LPS versus PBS in Ripk3 knockout mouse bone marrow-derived macrophages: metabolite changes

Macrophages grown with M-CSF from the bone marrow of Ripk3 knockout mice were exposed to bacterial lipopolysaccharide (LPS) or PBS for 24 hours. LPS activates TLR4 and drives the metabolic reprogramming of inflammatory macrophages, including increased glycolysis and accumulation of TCA-cycle intermediates such as succinate. RIPK3 is the kinase that activates MLKL in necroptosis. Metabolites were measured by derivatization GC-MS.

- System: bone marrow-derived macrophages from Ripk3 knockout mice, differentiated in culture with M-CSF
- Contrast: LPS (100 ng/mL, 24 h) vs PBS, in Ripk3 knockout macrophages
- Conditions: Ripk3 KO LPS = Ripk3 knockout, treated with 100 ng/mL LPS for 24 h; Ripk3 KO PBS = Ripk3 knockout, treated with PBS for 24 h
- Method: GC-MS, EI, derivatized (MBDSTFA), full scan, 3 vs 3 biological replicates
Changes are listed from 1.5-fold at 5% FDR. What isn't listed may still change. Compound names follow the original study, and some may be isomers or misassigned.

Of 20 compounds tested, 7 were higher and none lower in “Ripk3 KO LPS” than in “Ripk3 KO PBS”.

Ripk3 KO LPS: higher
{"Metabolite": "Succinic acid", "Factor": "3.4×", "Consistent replicates": "3/3", "q": 0.0001}
{"Metabolite": "Lactic acid", "Factor": "2.6×", "Consistent replicates": "3/3", "q": 0.0001}
{"Metabolite": "2-Oxoglutaric acid", "Factor": "2.3×", "Consistent replicates": "3/3", "q": 0.0005}
{"Metabolite": "Fumaric acid", "Factor": "2.3×", "Consistent replicates": "3/3", "q": 0.0005}
{"Metabolite": "Glutamine", "Factor": "2.3×", "Consistent replicates": "3/3", "q": 0.0005}
{"Metabolite": "Malic acid", "Factor": "2×", "Consistent replicates": "3/3", "q": 0.0005}
{"Metabolite": "Lysine", "Factor": "1.5×", "Consistent replicates": "3/3", "q": 0.01}

The increases centre on succinate and lactate, hallmarks of LPS-activated macrophages, with smaller rises in 2-oxoglutarate, fumarate, malate and glutamine.